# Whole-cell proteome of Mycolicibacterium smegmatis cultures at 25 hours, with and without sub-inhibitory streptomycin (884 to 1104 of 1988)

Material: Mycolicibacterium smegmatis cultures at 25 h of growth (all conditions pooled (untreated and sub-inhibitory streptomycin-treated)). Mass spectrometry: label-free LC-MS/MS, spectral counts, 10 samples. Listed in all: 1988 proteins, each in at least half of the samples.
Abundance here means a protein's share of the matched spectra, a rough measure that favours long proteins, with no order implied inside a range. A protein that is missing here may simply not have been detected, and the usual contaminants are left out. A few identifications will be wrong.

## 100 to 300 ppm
apt (Adenine phosphoribosyltransferase); argB (Acetylglutamate kinase); aroB (3-dehydroquinate synthase); aspS (Aspartate--tRNA(Asp/Asn) ligase); bioA (adenosylmethionine-8-amino-7-oxononanoate transaminase); cdd (cytidine deaminase); cinA (CinA-like protein); cwsA (Cell wall synthesis protein CwsA); dapB (dihydrodipicolinate reductase, N-terminus domain protein); dcd (dCTP deaminase, dUMP-forming); ddl (D-alanine--D-alanine ligase); def (Peptide deformylase); deoC (deoxyribose-phosphate aldolase).
derI2 (D-erythrulose-4-phosphate isomerase 2); dgt (Deoxyguanosinetriphosphate triphosphohydrolase-like protein); ectC (ectoine synthase); egtC (Gamma-glutamyl-hercynylcysteine sulfoxide hydrolase); eltD (Erythritol/L-threitol dehydrogenase); gabD2 (Putative succinate-semialdehyde dehydrogenase [NADP(+)]); gabT (4-aminobutyrate transaminase); gatC (Aspartyl/glutamyl-tRNA(Asn/Gln) amidotransferase subunit C); hemB (delta-aminolevulinic acid dehydratase); hutH (histidine ammonia-lyase); hypC (hydrogenase assembly chaperone HypC/HupF); hypE (hydrogenase expression/formation protein HypE); ilvA (threonine dehydratase).
iolG (Inositol 2-dehydrogenase); ksgA (dimethyladenosine transferase); lipB (Octanoyltransferase); lppH (putative conserved lipoprotein lpph); menB (naphthoate synthase); menD (2-succinyl-5-enolpyruvyl-6-hydroxy-3-cyclohexene-1-carboxylate synthase); MSMEG_0052 (Uncharacterized protein); MSMEG_0058 (Secretion protein EspD); MSMEG_0070 (Uncharacterized protein); MSMEG_0077 (ESX-1 secretion-associated protein); MSMEG_0081 (DNA-binding protein); MSMEG_0100 (phosphotyrosine protein phosphatase ptpb); MSMEG_0166 (GntR-family protein transcriptional regulator).
MSMEG_0215 (YhhW family protein); MSMEG_0230 (CopY family transcriptional regulator); MSMEG_0369 (DUF4194 domain-containing protein); MSMEG_0391 (Rmt3 protein); MSMEG_0394 (Uncharacterized protein); MSMEG_0408 (type I modular polyketide synthase); MSMEG_0415 (NADH-fmn oxidoreductase); MSMEG_0447 (Uncharacterized protein); MSMEG_0536 (intracellular protease, PfpI family protein); MSMEG_0551 (ABC nitrate/sulfonate/bicarbonate transporter, ATPase subunit); MSMEG_0599 (acyl-CoA synthase); MSMEG_0753 (DUF4878 domain-containing protein); MSMEG_0814 (membrane protein).
MSMEG_0819 (N-carbamoyl-L-amino acid amidohydrolase); MSMEG_0828 (immunogenic protein MPT63); MSMEG_0862 (molybdopterin biosynthesis protein MoeA); MSMEG_0876 (short chain dehydrogenase); MSMEG_0882 (Uncharacterized protein); MSMEG_0894 (dihydrodipicolinate reductase); MSMEG_0918 (transcriptional regulator, XRE family protein); MSMEG_0983 (two-component system response regulator); MSMEG_1048 (Probable enoyl-CoA hydratase EchA17); MSMEG_1061 (phosphohydrolase); MSMEG_1063 (Uncharacterized protein); MSMEG_1066 (Uncharacterized protein); MSMEG_1108 (Hydrolase, alpha/beta fold family protein).
MSMEG_1136 (Secreted protein); MSMEG_1255 (UvrD/Rep helicase); MSMEG_1340 (UPF0336 protein MSMEG_1340); MSMEG_1393 (Threonine rich protein); MSMEG_1475 (Luciferase-like domain-containing protein); MSMEG_1480 (Putative S-adenosyl-L-methionine-dependent methyltransferase MSMEG_1480/MSMEI_1444); MSMEG_1573 (carbohydrate kinase family protein); MSMEG_1621 (pyrimidine-specific ribonucleoside hydrolase RihA); MSMEG_1661 (D-alanyl-D-alanine carboxypeptidase); MSMEG_1675 (pyrimidine-nucleoside phosphorylase); MSMEG_1695 (phosphoglucomutase/phosphomannomutase); MSMEG_1703 (amidohydrolase); MSMEG_1736 (glycerol-3-phosphate dehydrogenase 2).
MSMEG_1770 (CsbD-like domain-containing protein); MSMEG_1805 (Uncharacterized protein); MSMEG_1824 (transcriptional regulator, LytR family protein); MSMEG_1873 (thymidylate kinase); MSMEG_1884 (Uncharacterized protein); MSMEG_1926 (phosphoglycerate mutase family protein); MSMEG_1937 (molybdopterin biosynthesis protein MoeB); MSMEG_1940 (Hydrolase, alpha/beta fold family protein); MSMEG_1951 (conserved domain protein); MSMEG_2045 (Monoxygenase); MSMEG_2067 (methyltransferase type 12); MSMEG_2068 (DUF6285 domain-containing protein); MSMEG_2074 (AB hydrolase-1 domain-containing protein).
MSMEG_2117 (beta-glucoside-specific EII permease); MSMEG_2122 (dihydroxyacetone kinase, L subunit); MSMEG_2174 (superfamily protein I DNA or RNA helicase); MSMEG_2353 (secreted protein); MSMEG_2360 (4-coumarate:CoA ligase); MSMEG_2397 (transcriptional regulatory protein, AsnC family protein); MSMEG_2415 (hemerythrin HHE cation binding region); MSMEG_2434 (SnoaL-like domain-containing protein); MSMEG_2451 (HAD-superfamily protein hydrolase, subfamily protein IIA); MSMEG_2458 (SsuA/THI5-like domain-containing protein); MSMEG_2468 (L-carnitine dehydratase/bile acid-inducible protein F); MSMEG_2487 (4-aminobutyrate aminotransferase); MSMEG_2497 (amidase family protein).
MSMEG_2539 (thiopurine S-methyltransferase (tpmt) superfamily protein); MSMEG_2593 (gnat-family protein acetyltransferase); MSMEG_2634 (SsuA/THI5-like domain-containing protein); MSMEG_2700 (DUF3046 domain-containing protein); MSMEG_2752 (sigma factor SigB); MSMEG_2754 (DUF3039 domain-containing protein); MSMEG_2756 (DUF7455 domain-containing protein); MSMEG_2762 (inositol-1-monophosphatase); MSMEG_2773 (putative RNA methyltransferase); MSMEG_2787 (putative riboflavin biosynthesis protein RibD); MSMEG_2820 (Uncharacterized protein); MSMEG_2850 (mycobacterial family protein 11 protein); MSMEG_2942 (glyoxalase/bleomycin resistance protein/dioxygenase superfamily protein).
MSMEG_2982 (putative periplasmic binding protein); MSMEG_3094 (Oxidoreductase, zinc-binding dehydrogenase family protein); MSMEG_3111 (extracellular solute-binding protein, family protein 1); MSMEG_3126 (SUF system FeS assembly protein, NifU family protein); MSMEG_3240 (DNA-binding response regulator, LuxR family protein); MSMEG_3255 (DoxX subfamily protein, putative); MSMEG_3262 (L-xylulose reductase); MSMEG_3301 (Luciferase-like domain-containing protein); MSMEG_3434 (peptidyl-prolyl cis-trans isomerase, fkbp-type domain protein); MSMEG_3491 (Uncharacterized protein); MSMEG_3494 (putative secreted protein); MSMEG_3500 (Peroxide stress protein YaaA); MSMEG_3580 (antigen 85-C).
MSMEG_3609 (hydride transferase 1); MSMEG_3685 (Transmembrane protein); MSMEG_3745 (MutT/nudix family protein); MSMEG_3766 (Uncharacterized protein); MSMEG_3782 (endoribonuclease L-PSP, putative); MSMEG_3861 (amidohydrolase 3); MSMEG_3888 (Protein pafC); MSMEG_4043 (amidohydrolase 2); MSMEG_4125 (Oxidoreductase, short chain dehydrogenase/reductase family protein); MSMEG_4162 (Dihydrodipicolinate synthase family protein); MSMEG_4167 (alcohol dehydrogenase B); MSMEG_4221 (Purine nucleoside phosphorylase); MSMEG_4231 (UDP-N-acetylmuramoyl-tripeptide--D-alanyl-D- alanine ligase).
MSMEG_4256 (NLP/P60 family protein); MSMEG_4302 (adenylate cyclase, putative); MSMEG_4320 (alkyl hydroperoxide reductase/ Thiol specific antioxidant/ Mal allergen); MSMEG_4382 (dehydrogenase/reductase SDR family protein member 10); MSMEG_4396 (isochorismatase hydrolase); MSMEG_4580 (conserved domain protein); MSMEG_4589 (rhodanese domain protein/cystathionine beta-lyase); MSMEG_4681 (DUF1542 domain-containing protein); MSMEG_4713 (HpcH/HpaI aldolase/citrate lyase family protein); MSMEG_4826 (putative acyl-CoA dehydrogenase); MSMEG_4934 (ATP:cob(I)alamin adenosyltransferase); MSMEG_4999 (bacterial extracellular solute-binding protein, family protein 5); MSMEG_5005 (LprC protein).
MSMEG_5015 (secreted protein); MSMEG_5022 (flavin-containing monooxygenase FMO); MSMEG_5029 (alkanal monooxygenase alpha chain); MSMEG_5053 (short chain alcohol dehydrogenase); MSMEG_5089 (Uncharacterized protein); MSMEG_5156 (base excision DNA repair protein, HhH-GPD family protein); MSMEG_5170 (pyridoxamine 5'-phosphate oxidase family protein); MSMEG_5210 (Hydrolase); MSMEG_5291 (acyl-CoA synthase); MSMEG_5352 (N-acetyltransferase domain-containing protein); MSMEG_5355 (Uncharacterized protein); MSMEG_5477 (2-hydroxy-3-oxopropionate reductase); MSMEG_5612 (amino-acid acetyltransferase).
MSMEG_5642 (acetyl-coenzyme a carboxylase carboxyl transferase); MSMEG_5666 (DUF2630 domain-containing protein); MSMEG_5671 (YbaK/prolyl-tRNA synthetase associated region); MSMEG_5685 (DNA-binding protein); MSMEG_5687 (23s ribosomal RNA methyltransferase); MSMEG_5691 (DUF3027 domain-containing protein); MSMEG_5707 (cupin domain protein); MSMEG_5736 (cyclase/dehydrase); MSMEG_5796 (Glycine cleavage T-protein (aminomethyl transferase)); MSMEG_5827 (glyoxalase family protein); MSMEG_5829 (Dyp-type peroxidase); MSMEG_5885 (short chain dehydrogenase); MSMEG_5903 (Oxidoreductase, short chain dehydrogenase/reductase family protein).
MSMEG_5904 (conserved domain protein); MSMEG_6020 (D-xylose-binding periplasmic protein); MSMEG_6036 (Biphenyl-2,3-diol 1,2-dioxygenase); MSMEG_6073 (Uncharacterized tRNA/rRNA methyltransferase MSMEG_6073/MSMEI_5913); MSMEG_6081 (Uncharacterized protein); MSMEG_6098 (chalcone/stilbene synthase family protein); MSMEG_6215 (SIMPL domain-containing protein); MSMEG_6303 (para-nitrobenzyl esterase); MSMEG_6317 (lipolytic enzyme, G-D-S-L); MSMEG_6485 (ATP binding protein); MSMEG_6579 (Haemophore haem-binding domain-containing protein); MSMEG_6720 (epoxide hydrolase); MSMEG_6743 (lactoylglutathione lyase).
MSMEG_6791 (3-hydroxybutyryl-CoA dehydrogenase); mtnP (S-methyl-5'-thioadenosine phosphorylase); nadC (nicotinate-nucleotide pyrophosphorylase); nusA (transcription termination factor NusA); panC (Pantothenate synthetase); pcaG (protocatechuate 3,4-dioxygenase, alpha subunit); pheA (Prephenate dehydratase); phoP (DNA-binding response regulator PhoP); pknB (Serine/threonine-protein kinase PknB); purQ (phosphoribosylformylglycinamidine synthase I); rdgB (non-canonical purine NTP pyrophosphatase, RdgB/HAM1 family protein); ribE (riboflavin synthase, alpha subunit); rplP (Large ribosomal subunit protein uL16).
rpmE (Large ribosomal subunit protein bL31); rpsR2 (Small ribosomal subunit protein bS18B); rpsT (Small ribosomal subunit protein bS20); rraA (Putative 4-hydroxy-4-methyl-2-oxoglutarate aldolase); sodC (copper/zinc superoxide dismutase); tesB (acyl-CoA thioesterase II); trpB (tryptophan synthase, beta subunit); trpD (Anthranilate phosphoribosyltransferase); tsaD (tRNA N6-adenosine threonylcarbamoyltransferase); ureA (Urease subunit gamma); ureG (urease accessory protein UreG); vgb (Virginiamycin B lyase); wrbA (NAD(P)H:quinone oxidoreductase, type IV).